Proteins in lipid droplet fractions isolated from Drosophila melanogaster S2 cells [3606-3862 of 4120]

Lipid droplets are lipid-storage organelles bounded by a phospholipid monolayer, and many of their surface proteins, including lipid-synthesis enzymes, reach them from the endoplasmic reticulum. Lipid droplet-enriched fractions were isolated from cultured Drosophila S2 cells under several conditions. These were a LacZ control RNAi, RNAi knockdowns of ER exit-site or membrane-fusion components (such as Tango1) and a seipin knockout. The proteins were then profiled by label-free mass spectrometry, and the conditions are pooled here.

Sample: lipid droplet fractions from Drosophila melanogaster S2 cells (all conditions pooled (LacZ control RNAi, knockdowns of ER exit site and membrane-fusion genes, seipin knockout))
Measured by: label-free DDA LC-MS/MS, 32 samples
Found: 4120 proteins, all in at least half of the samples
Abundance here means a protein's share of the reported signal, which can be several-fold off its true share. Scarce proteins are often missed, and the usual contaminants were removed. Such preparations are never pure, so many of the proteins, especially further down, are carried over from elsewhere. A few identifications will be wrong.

| Rank | Symbol | Accession | Protein name | Abundance (ppm) | Seen in |
| --- | --- | --- | --- | --- | --- |
| 3606 | Pmvk | Q9VIT2 | Phosphomevalonate kinase | 3.6 | 25/32 |
| 3607 | eIF2B-beta | O76863 | EG:100G10.3 protein | 3.6 | 29/32 |
| 3608 | BRWD3 | Q9VC96 | BRWD3 | 3.6 | 27/32 |
| 3609 | mRpL27 | Q86BM8 | Mitochondrial ribosomal protein L27, isoform A | 3.6 | 30/32 |
| 3610 | Arpc2 | Q9VIM5 | Actin-related protein 2/3 complex subunit 2 | 3.6 | 29/32 |
| 3611 | Dmel\CG30094 | Q7JR99 | RE31204p | 3.6 | 31/32 |
| 3612 | Cht2 | Q9W092 | Probable chitinase 2 | 3.6 | 27/32 |
| 3613 | Skp2 | Q95S27 | CG9772, isoform A | 3.6 | 30/32 |
| 3614 | Cen | Q9VIK6 | Centrocortin, isoform A | 3.6 | 30/32 |
| 3615 | coa8 | Q9W549 | COA8 family protein CG14806, mitochondrial | 3.5 | 30/32 |
| 3616 | mus201 | Q4U2Q5 | Mutagen-sensitive 201, isoform B | 3.5 | 27/32 |
| 3617 | shep | Q8MSV2 | Protein alan shepard | 3.5 | 30/32 |
| 3618 | mRpL15 | Q9VPF6 | Large ribosomal subunit protein uL15m | 3.5 | 26/32 |
| 3619 | Arglu1 | Q9VL63 | Arginine and glutamate-rich protein 1 | 3.5 | 27/32 |
| 3620 | Lrch | Q960C5 | Leucine-rich repeat and calponin homology domain-containing protein | 3.5 | 27/32 |
| 3621 | csw | P29349 | Tyrosine-protein phosphatase corkscrew | 3.5 | 24/32 |
| 3622 | Dmel\CG6834 | Q9VGJ7 | FI23918p1 | 3.5 | 26/32 |
| 3623 | senju | Q9VMU8 | UDP-galactose transporter senju | 3.5 | 27/32 |
| 3624 | fab1 | O96838 | Putative 1-phosphatidylinositol 3-phosphate 5-kinase | 3.5 | 30/32 |
| 3625 | Chsy | Q7KUZ9 | Hexosyltransferase | 3.5 | 31/32 |
| 3626 | mRpL54 | Q9W2M8 | Large ribosomal subunit protein mL54 | 3.5 | 31/32 |
| 3627 | cin | P39205 | Molybdenum cofactor synthesis protein cinnamon | 3.5 | 29/32 |
| 3628 | Taf8 | Q9VWY6 | Transcription initiation factor TFIID subunit 8 | 3.5 | 28/32 |
| 3629 | CG17912 | Q9VJI6 | CG17912, isoform A | 3.5 | 31/32 |
| 3630 | Mnn1 | Q9VM47 | Menin 1, isoform A | 3.5 | 23/32 |
| 3631 | mRpS18B | Q9VIN9 | Small ribosomal subunit protein mS40 | 3.5 | 30/32 |
| 3632 | dlg1 | P31007 | Disks large 1 tumor suppressor protein | 3.5 | 27/32 |
| 3633 | mRpL11 | Q9VFJ2 | Large ribosomal subunit protein uL11m | 3.5 | 27/32 |
| 3634 | gbb | P27091 | Protein 60A | 3.4 | 30/32 |
| 3635 | Dyrk3 | P83102 | Putative dual specificity tyrosine-phosphorylation-regulated kinase 3 homolog | 3.4 | 19/32 |
| 3636 | CG9630 | Q9VHU1 | Probable ATP-dependent RNA helicase DDX55 homolog | 3.4 | 30/32 |
| 3637 | sdk | O97394 | Protein sidekick | 3.4 | 27/32 |
| 3638 | CG11073 | Q9W294 | CG11073, isoform A | 3.4 | 22/32 |
| 3639 | vkg | Q9VMV5 | Viking, isoform A | 3.4 | 28/32 |
| 3640 | Flacc | Q9VWN4 | Fl(2)d-associated complex component | 3.4 | 32/32 |
| 3641 | Shawn | Q9VWG0 | Solute carrier family 25 protein Shawn | 3.4 | 32/32 |
| 3642 | Cdc16 | Q9VCN6 | Cell division cycle 16 | 3.4 | 28/32 |
| 3643 | CG12428 | Q9VB02 | CG12428, isoform A | 3.4 | 27/32 |
| 3644 | CG8929 | A1ZBT6 | CG8929, isoform C | 3.4 | 29/32 |
| 3645 | Cyp310a1 | Q9VJ71 | Probable cytochrome P450 310a1 | 3.4 | 20/32 |
| 3646 | Ald1 | P07764 | Fructose-bisphosphate aldolase | 3.4 | 26/32 |
| 3647 | MTPAP | O46102 | Poly(A) RNA polymerase, mitochondrial | 3.4 | 30/32 |
| 3648 | CIAPIN1 | Q9V3Y2 | Anamorsin homolog | 3.4 | 26/32 |
| 3649 | pio | Q8IRK0 | GH04558p | 3.3 | 24/32 |
| 3650 | Noc1 | Q9VTE6 | Nucleolar complex protein 1 | 3.3 | 24/32 |
| 3651 | CG6852 | Q9VVT6 | CG6852, isoform A | 3.3 | 22/32 |
| 3652 | Ell | Q9VW51 | RNA polymerase II elongation factor Ell | 3.3 | 25/32 |
| 3653 | Pegarn | Q9VU13 | CG42709, isoform A | 3.3 | 26/32 |
| 3654 | Mcm3 | Q9XYU1 | DNA replication licensing factor Mcm3 | 3.3 | 28/32 |
| 3655 | Pgant35A | Q8MVS5 | Polypeptide N-acetylgalactosaminyltransferase 35A | 3.3 | 27/32 |
| 3656 | Fnta | Q9VR31 | CG2976, isoform A | 3.3 | 19/32 |
| 3657 | Pgk | Q01604 | Phosphoglycerate kinase | 3.3 | 28/32 |
| 3658 | Aatf | Q9VM95 | Protein Aatf | 3.3 | 31/32 |
| 3659 | kin17 | Q9VPH4 | FI03293p | 3.3 | 32/32 |
| 3660 | CG31064-RB | Q8IMP2 | CG31064, isoform B | 3.3 | 31/32 |
| 3661 | Dmel\CG10914 | Q8SZ15 | RE23670p | 3.3 | 29/32 |
| 3662 | hipk | M9PDR2 | Homeodomain interacting protein kinase, isoform C | 3.2 | 32/32 |
| 3663 | Ubr3 | Q9W3M3 | E3 ubiquitin-protein ligase Ubr3 | 3.2 | 27/32 |
| 3664 | Ku80 | Q9I7M8 | ATP-dependent DNA helicase II subunit 2 | 3.2 | 28/32 |
| 3665 | Wbp2 | M9PFH0 | Wbp2 ortholog, isoform F | 3.2 | 23/32 |
| 3666 | CG13933 | Q9W089 | CG13933, isoform A | 3.2 | 28/32 |
| 3667 | 15010468 | Q9VLM9 | Haloacid dehalogenase-like hydrolase domain-containing protein 2 | 3.2 | 24/32 |
| 3668 | Tmf | Q9W3V2 | FI19713p1 | 3.2 | 28/32 |
| 3669 | Dmel\CG2006 | Q9VAL1 | tRNA-uridine aminocarboxypropyltransferase 1 | 3.2 | 29/32 |
| 3670 | Pus7 | Q9VSK9 | Pseudouridylate synthase 7 homolog | 3.2 | 26/32 |
| 3671 | esc | Q24338 | Polycomb protein esc | 3.2 | 30/32 |
| 3672 | RhoGEF3 | M9PBG8 | RhoGEF3, isoform M | 3.2 | 29/32 |
| 3673 | Pde8 | Q6NNF2 | High affinity cAMP-specific and IBMX-insensitive 3',5'-cyclic phosphodiesterase 8 | 3.2 | 29/32 |
| 3674 | CG2681-RA | Q9W4W4 | E3 ubiquitin-protein ligase | 3.2 | 32/32 |
| 3675 | Hcs | Q9VNC3 | Holocarboxylase synthetase | 3.2 | 24/32 |
| 3676 | Rlip | Q9VDG2 | RalA-binding protein 1 | 3.2 | 30/32 |
| 3677 | sli | P24014 | Protein slit | 3.1 | 20/32 |
| 3678 | CG10165 | Q9VIU6 | CG10165, isoform A | 3.1 | 23/32 |
| 3679 | wcd | Q9V7P1 | U3 small nucleolar RNA-associated protein 18 homolog | 3.1 | 31/32 |
| 3680 | dsd | Q9VB20 | Distracted | 3.1 | 26/32 |
| 3681 | bbx | O61348 | Bobby sox | 3.1 | 28/32 |
| 3682 | CG17486 | Q5LJP9 | Asparagine synthetase domain-containing protein CG17486 | 3.1 | 27/32 |
| 3683 | ptr | Q9W4Z1 | EG:BACH48C10.5 protein | 3.1 | 26/32 |
| 3684 | CG8726-RB | A1Z783 | CG8726, isoform A | 3.1 | 29/32 |
| 3685 | Tmtc3 | Q7K4B6 | Protein O-mannosyl-transferase Tmtc3 | 3.1 | 31/32 |
| 3686 | Naa35 | Q9W1A2 | N-alpha-acetyltransferase 35, NatC auxiliary subunit homolog | 3.1 | 22/32 |
| 3687 | Dmel\CG13599 | Q9VCG0 | RE56765p | 3.1 | 25/32 |
| 3688 | ald | Q9VEH1 | Altered disjunction | 3.1 | 27/32 |
| 3689 | CG9004 | Q9W020 | Nucleolar MIF4G domain-containing protein 1 homolog | 3.1 | 25/32 |
| 3690 | Dmel\CG4041 | Q9W4F8 | LD42868p | 3.1 | 29/32 |
| 3691 | Vang | A1Z7N9 | Vang-like protein | 3 | 24/32 |
| 3692 | CG10336 | Q8INX3 | Protein TIPIN homolog | 3 | 25/32 |
| 3693 | POSH | Q7K4D1 | RING-type E3 ubiquitin transferase | 3 | 28/32 |
| 3694 | CG4880-RA | M9PHD6 | CG4880, isoform B | 3 | 21/32 |
| 3695 | Gpdh1 | P13706 | Glycerol-3-phosphate dehydrogenase [NAD(+)], cytoplasmic | 3 | 25/32 |
| 3696 | ct | P10180 | Homeobox protein cut | 3 | 20/32 |
| 3697 | Aven | Q9VYK8 | Aven ortholog | 3 | 27/32 |
| 3698 | Cox11 | Q9VMQ6 | Cytochrome c oxidase assembly protein COX11, mitochondrial | 3 | 25/32 |
| 3699 | Pp4-19C | O76932 | Serine/threonine-protein phosphatase 4 catalytic subunit | 3 | 30/32 |
| 3700 | EG:100G10.1 | O76861 | EG:100G10.1 protein | 3 | 30/32 |
| 3701 | mthl1 | Q9VXD9 | Probable G-protein coupled receptor Mth-like 1 | 3 | 31/32 |
| 3702 | Lpt | Q9W1H0 | HL01030p | 3 | 29/32 |
| 3703 | velo | Q9VRY4 | LD13895p | 3 | 26/32 |
| 3704 | nbs | M9NF67 | Nibrin | 3 | 26/32 |
| 3705 | Dmel\CG10979 | Q9VNI5 | LD10772p | 2.9 | 26/32 |
| 3706 | Psf3 | Q9W2V7 | DNA replication complex GINS protein PSF3 | 2.9 | 20/32 |
| 3707 | kay | P21525 | Transcription factor kayak, isoforms A/B/F | 2.9 | 26/32 |
| 3708 | MED9 | A1ZB42 | Mediator of RNA polymerase II transcription subunit 9 | 2.9 | 29/32 |
| 3709 | dsh | P51140 | Segment polarity protein dishevelled | 2.9 | 23/32 |
| 3710 | jub | Q9VY77 | LIM domain-containing protein jub | 2.9 | 24/32 |
| 3711 | Vps24 | Q9VN02 | GH14561p | 2.9 | 25/32 |
| 3712 | CG30414-RA | C5WLM7 | CG30414, isoform B | 2.9 | 25/32 |
| 3713 | elgi | Q9VUV7 | Early girl, isoform A | 2.9 | 17/32 |
| 3714 | Dmel\CG9521 | Q9VY10 | Glucose-methanol-choline oxidoreductase N-terminal domain-containing protein | 2.9 | 20/32 |
| 3715 | beag | Q9VHH8 | Beag | 2.9 | 26/32 |
| 3716 | Naus | Q8SX68 | CTTNBP2 N-terminal-like protein | 2.9 | 26/32 |
| 3717 | Cfp1 | Q9W352 | CXXC-type zinc finger protein 1 | 2.8 | 30/32 |
| 3718 | lig3 | Q9VG84 | DNA ligase | 2.8 | 25/32 |
| 3719 | Dmel\CG42496 | E1JGR4 | LD37882p1 | 2.8 | 27/32 |
| 3720 | cnk | Q7KNQ9 | Connector enhancer of KSR protein CNK | 2.8 | 19/32 |
| 3721 | Acf1 | Q9V9T4 | ATP-dependent chromatin assembly factor large subunit | 2.8 | 27/32 |
| 3722 | stai | Q9GQR5 | RH02809p | 2.8 | 27/32 |
| 3723 | RPA3 | Q9VYW3 | GEO08380p1 | 2.8 | 22/32 |
| 3724 | Gas41 | Q9VM63 | YEATS domain-containing protein 4 | 2.8 | 22/32 |
| 3725 | cl | Q9VMQ9 | Clot protein | 2.8 | 26/32 |
| 3726 | Dmel\CG8675 | Q9VX62 | CG8675-PA | 2.8 | 23/32 |
| 3727 | Dmel\CG17776 | Q9W513 | GEO10196p1 | 2.8 | 28/32 |
| 3728 | CG13630 | Q9VC48 | Methionine aminopeptidase | 2.7 | 30/32 |
| 3729 | psidin | Q9VDQ7 | Phagocyte signaling-impaired protein | 2.7 | 24/32 |
| 3730 | Hmbs | Q9W0G4 | hydroxymethylbilane synthase | 2.7 | 22/32 |
| 3731 | CG6700 | Q9VKP5 | CG6700, isoform A | 2.7 | 32/32 |
| 3732 | CG2186 | Q9VZ60 | CG2186, isoform A | 2.7 | 32/32 |
| 3733 | mRpS31 | Q9VUX1 | Mitochondrial ribosomal protein S31 | 2.7 | 30/32 |
| 3734 | CG10960 | Q9VU17 | CG10960, isoform B | 2.7 | 23/32 |
| 3735 | mRpL41 | Q7JZM8 | Large ribosomal subunit protein mL41 | 2.7 | 23/32 |
| 3736 | Syx4 | Q7KVY7 | Syntaxin-4 | 2.7 | 29/32 |
| 3737 | CG8121 | Q9VHF5 | CG8121, isoform A | 2.7 | 23/32 |
| 3738 | arg | O76895 | Arginase | 2.7 | 25/32 |
| 3739 | gem | Q8SY59 | GH01967p | 2.7 | 29/32 |
| 3740 | CG14803 | O46089 | Protein MMS22-like | 2.7 | 27/32 |
| 3741 | CG16868 | Q5BI42 | VWFA and cache domain-containing protein CG16868 | 2.6 | 21/32 |
| 3742 | Lst8 | Q9W328 | Protein LST8 homolog | 2.6 | 20/32 |
| 3743 | Atat | Q9VSY4 | Alpha-tubulin N-acetyltransferase 1 | 2.6 | 29/32 |
| 3744 | Trf2 | M9PHD8 | TATA box binding protein-related factor 2, isoform I | 2.6 | 29/32 |
| 3745 | Rlb1 | Q27411 | Rlb1 | 2.6 | 26/32 |
| 3746 | btz | Q9VB04 | Barentsz, isoform A | 2.6 | 25/32 |
| 3747 | cdc2rk | A1Z840 | Cdc2-related-kinase, isoform A | 2.6 | 26/32 |
| 3748 | Orc6 | Q9Y1B2 | Origin recognition complex subunit 6 | 2.5 | 24/32 |
| 3749 | CG10214 | Q9VCI0 | Probable oligoribonuclease | 2.5 | 25/32 |
| 3750 | CG7852-RC | Q9W0E1 | CG7852, isoform A | 2.5 | 27/32 |
| 3751 | Tmem186 | Q059A4 | Transmembrane protein 186 | 2.5 | 29/32 |
| 3752 | Alg10 | Q8T8L8 | Dol-P-Glc:Glc(2)Man(9)GlcNAc(2)-PP-Dol alpha-1,2-glucosyltransferase | 2.5 | 21/32 |
| 3753 | BtbVII | Q9VZU5 | BTB-protein-VII, isoform F | 2.5 | 26/32 |
| 3754 | bif | M9PGW8 | Bifocal, isoform D | 2.5 | 23/32 |
| 3755 | Pdrg1 | Q4QQ01 | IP05962p | 2.5 | 25/32 |
| 3756 | mRpL18 | Q7JVK1 | Large ribosomal subunit protein uL18m | 2.5 | 24/32 |
| 3757 | dRNF34 | A1Z971 | Uncharacterized protein, isoform A | 2.5 | 23/32 |
| 3758 | grau | Q9U405 | Transcription factor grauzone | 2.5 | 25/32 |
| 3759 | Dmel\CG33230 | Q7KVB0 | MIP03820p | 2.5 | 24/32 |
| 3760 | CG4908 | Q9VL22 | CG4908, isoform A | 2.5 | 19/32 |
| 3761 | Dmel\CG1172 | Q9VNB2 | RE42193p | 2.5 | 24/32 |
| 3762 | Gasz | Q7K5K0 | GH09064p | 2.5 | 29/32 |
| 3763 | hzg | M9PFN0 | Phosphatase Herzog | 2.5 | 29/32 |
| 3764 | S | P42519 | Protein Star | 2.5 | 23/32 |
| 3765 | Prosbeta3 | Q9XYN7 | Proteasome subunit beta type-3 | 2.5 | 23/32 |
| 3766 | Smurf | Q9V853 | E3 ubiquitin-protein ligase Smurf1 | 2.4 | 24/32 |
| 3767 | Dmel\CG7889 | Q9VWJ9 | FI07229p | 2.4 | 28/32 |
| 3768 | pho | Q8ST83 | Polycomb protein PHO | 2.4 | 22/32 |
| 3769 | e(y)3 | Q9VWF2 | Supporter of activation of yellow protein | 2.4 | 28/32 |
| 3770 | Dmel\CG9300 | Q9VW10 | LD21924p | 2.4 | 28/32 |
| 3771 | Sulf1 | Q9VEX0 | Extracellular sulfatase SULF-1 homolog | 2.4 | 20/32 |
| 3772 | d4 | A1Z6E6 | D4, isoform C | 2.4 | 32/32 |
| 3773 | Dmel\CG13295 | Q9VRT6 | RE27477p | 2.4 | 19/32 |
| 3774 | beta4GalNAcTB | Q9VAQ8 |  | 2.4 | 26/32 |
| 3775 | Dmel\CG42497 | E1JGR3 | GEO02620p1 | 2.4 | 30/32 |
| 3776 | CG10600 | Q9VJ42 | CG10600, isoform A | 2.4 | 29/32 |
| 3777 | Usp12-46 | Q9VCT9 | Ubiquitin carboxyl-terminal hydrolase 12/46 homolog | 2.4 | 24/32 |
| 3778 | CG7510 | Q9VVJ0 | CG7510, isoform A | 2.4 | 28/32 |
| 3779 | Cdk9 | O17432 | Cyclin-dependent kinase 9 | 2.4 | 20/32 |
| 3780 | Pp2B-14D | Q27889 | Serine/threonine-protein phosphatase 2B catalytic subunit 2 | 2.4 | 31/32 |
| 3781 | CG9154 | Q9VMH7 | Protein-lysine N-methyltransferase CG9154 | 2.4 | 22/32 |
| 3782 | CG9545 | A8DYW1 | CG31638, isoform B | 2.4 | 25/32 |
| 3783 | Nasp | Q9I7K6 | Nuclear autoantigenic sperm protein homolog | 2.4 | 23/32 |
| 3784 | Mettl3 | Q9VCE6 | N(6)-adenosine-methyltransferase MT-A70-like protein | 2.4 | 28/32 |
| 3785 | Glys | Q9VFC8 | Glycogen [starch] synthase | 2.4 | 23/32 |
| 3786 | Fic | Q8SWV6 | Protein adenylyltransferase Fic | 2.3 | 27/32 |
| 3787 | Dmel\CG8187 | Q7K1W5 | LD35843p | 2.3 | 26/32 |
| 3788 | Rad23 | Q9V3W9 | DNA repair protein Rad23 | 2.3 | 27/32 |
| 3789 | RhoGAP54D | A1ZAW3 | FI17823p1 | 2.3 | 29/32 |
| 3790 | aop | Q01842 | Ets DNA-binding protein pokkuri | 2.3 | 26/32 |
| 3791 | CG13784 | M9PCE7 | CG13784, isoform E | 2.3 | 19/32 |
| 3792 | Xpc | Q24595 | DNA repair protein complementing XP-C cells homolog | 2.3 | 30/32 |
| 3793 | mRpL21 | Q9VVX4 | Mitochondrial ribosomal protein L21, isoform A | 2.3 | 26/32 |
| 3794 | CG9107 | Q9VMJ1 | CG9107, isoform A | 2.3 | 23/32 |
| 3795 | Dmel\CG7488 | Q9VG07 | GTPase Era, mitochondrial | 2.3 | 22/32 |
| 3796 | CG18479 | Q0KI81 | protein-tyrosine-phosphatase | 2.3 | 17/32 |
| 3797 | ago | Q9VZF4 | F-box/WD repeat-containing protein 7 | 2.3 | 29/32 |
| 3798 | tra2 | P19018 | Transformer-2 sex-determining protein | 2.3 | 27/32 |
| 3799 | Dmel\CG3246 | Q9VQR0 | FI04421p | 2.3 | 20/32 |
| 3800 | CG1847 | Q9VYT2 | CG1847, isoform A | 2.3 | 26/32 |
| 3801 | JIL-1 | Q9V3I5 | Chromosomal serine/threonine-protein kinase JIL-1 | 2.3 | 26/32 |
| 3802 | Dp | Q24318 | Transcription factor Dp | 2.3 | 27/32 |
| 3803 | CG13588 | Q9W135 | RNase NYN domain-containing protein | 2.3 | 25/32 |
| 3804 | Sgf29 | Q9W2I4 | SAGA-associated factor 29kDa | 2.3 | 25/32 |
| 3805 | ix | Q7KBL8 | Mediator of RNA polymerase II transcription subunit 29 | 2.3 | 25/32 |
| 3806 | CG17726 | Q9VGR2 | Protein arginine methyltransferase NDUFAF7 homolog, mitochondrial | 2.3 | 27/32 |
| 3807 | tun | Q7K2Y9 | Protein N-terminal glutamine amidohydrolase | 2.3 | 30/32 |
| 3808 | CG42390 | Q9VD46 | CG42390, isoform B | 2.3 | 27/32 |
| 3809 | spt4 | Q9TVQ5 | Transcription elongation factor SPT4 | 2.3 | 24/32 |
| 3810 | Acox57D-d | Q9W2G8 | Acyl-coenzyme A oxidase | 2.3 | 24/32 |
| 3811 | ras | Q07152 | Inosine-5'-monophosphate dehydrogenase | 2.3 | 25/32 |
| 3812 | TBPH | Q9W1I0 | TBPH, isoform A | 2.2 | 29/32 |
| 3813 | CG31998 | H9XVM5 | CG31998, isoform B | 2.2 | 24/32 |
| 3814 | CG14621 | Q9VR50 | Solute carrier family 35 member E1 homolog | 2.2 | 16/32 |
| 3815 | MKP-4 | Q9VWF4 | Dual specificity protein phosphatase MPK-4 | 2.2 | 19/32 |
| 3816 | Cnot4 | Q8IPB9 | Cnot 4 homologue, isoform G | 2.2 | 31/32 |
| 3817 | Dmel\CG16721 | Q9W461 | LD23868p | 2.2 | 32/32 |
| 3818 | Septin4 | Q7KUX3 | Septin | 2.2 | 24/32 |
| 3819 | bark | M9NDE3 | Protein bark beetle | 2.2 | 21/32 |
| 3820 | flr | Q9VU68 | Actin-interacting protein 1 | 2.2 | 16/32 |
| 3821 | CG7879-RB | Q9W0D6 | CG7879, isoform A | 2.2 | 23/32 |
| 3822 | cg | A8DYD3 | Combgap, isoform F | 2.2 | 21/32 |
| 3823 | veli | Q9VBY7 | Protein lin-7 homolog | 2.2 | 24/32 |
| 3824 | CysRS-m | Q7K3P0 | Cysteine--tRNA ligase | 2.2 | 23/32 |
| 3825 | BcDNA:RH42907 | Q8IQB7 | MIP21654p | 2.2 | 22/32 |
| 3826 | Grip128 | Q9VXU8 | Grip128, isoform B | 2.2 | 26/32 |
| 3827 | CG42748 | M9PDL8 | CG42748, isoform M | 2.2 | 28/32 |
| 3828 | Tmtc4 | Q9VF81 | Protein O-mannosyl-transferase Tmtc4 | 2.2 | 28/32 |
| 3829 | Hira | O17468 | Protein HIRA homolog | 2.2 | 29/32 |
| 3830 | Ar4 | Q7JVH6 | LD24696p | 2.1 | 25/32 |
| 3831 | disp | Q9VNJ5 | Protein dispatched | 2.1 | 23/32 |
| 3832 | moody | Q9W534 | G-protein coupled receptor moody | 2.1 | 29/32 |
| 3833 | Tak1 | Q9V3Q6 | Mitogen-activated protein kinase kinase kinase 7 | 2.1 | 23/32 |
| 3834 | Rel | Q94527 | Nuclear factor NF-kappa-B p110 subunit | 2.1 | 23/32 |
| 3835 | CG5877 | Q9VXW9 | CG5877, isoform A | 2.1 | 16/32 |
| 3836 | CG12112-RA | Q9W3E0 | CG12112, isoform A | 2.1 | 25/32 |
| 3837 | Atox1 | Q95RR1 | Atox1, isoform A | 2.1 | 23/32 |
| 3838 | CG5815 | Q8IMP6 | Protein SPT2 homolog | 2.1 | 28/32 |
| 3839 | Steep1 | Q9V412 | STING ER exit protein | 2.1 | 26/32 |
| 3840 | mldr | Q9W413 | Mitochondrial ribonuclease P catalytic subunit | 2.1 | 21/32 |
| 3841 | Pgant9 | Q8MRC9 | Putative polypeptide N-acetylgalactosaminyltransferase 9 | 2.1 | 22/32 |
| 3842 | Nop17l | Q0E9G3 | Protein kintoun | 2.1 | 25/32 |
| 3843 | CG17698-RA | Q5LJP6 | CG17698, isoform D | 2.1 | 26/32 |
| 3844 | Dmel\CG34195 | A1ZAY5 | tRNA N(3)-methylcytidine methyltransferase | 2.1 | 24/32 |
| 3845 | Tre1 | Q9NDM2 | Protein trapped in endoderm-1 | 2.1 | 25/32 |
| 3846 | Dmel\CG4957 | Q9VL11 | Transcriptional regulatory protein | 2.1 | 29/32 |
| 3847 | Dmel\CG8067 | Q7K1S1 | Arginine-hydroxylase NDUFAF5, mitochondrial | 2.1 | 30/32 |
| 3848 | Rab23 | Q9VNG6 | Ras-related protein Rab-23 | 2.1 | 25/32 |
| 3849 | H | Q02308 | Protein hairless | 2.1 | 27/32 |
| 3850 | CG3430 | Q9VM60 | Mini-chromosome maintenance complex-binding protein | 2.1 | 23/32 |
| 3851 | mindy3 | Q9VWN5 | Ubiquitin carboxyl-terminal hydrolase MINDY-3 homolog | 2 | 24/32 |
| 3852 | HmgZ | Q06943 | High mobility group protein Z | 2 | 29/32 |
| 3853 | Dmel\CG8613 | Q5BIA9 | RE10908p | 2 | 25/32 |
| 3854 | Keap1 | Q9VEN5 | Keap1, isoform A | 2 | 25/32 |
| 3855 | MetRS-m | Q9VFL5 | Methionine--tRNA ligase, mitochondrial | 2 | 32/32 |
| 3856 | CG14435 | Q3KN54 | CG14435, isoform B | 2 | 28/32 |
| 3857 | Crk | Q9XYM0 | Adapter molecule Crk | 2 | 26/32 |
| 3858 | Dmel\CG5555 | Q9VDZ1 | BRCA1-associated protein | 2 | 27/32 |
| 3859 | sgl | O02373 | UDP-glucose 6-dehydrogenase | 2 | 20/32 |
| 3860 | CG9798 | Q8IPL8 | CG31522, isoform B | 2 | 25/32 |
| 3861 | Mgrn1 | Q9VY98 | RING-type E3 ubiquitin transferase | 2 | 26/32 |
| 3862 | mus301 | Q9VSE2 | Helicase POLQ-like | 2 | 26/32 |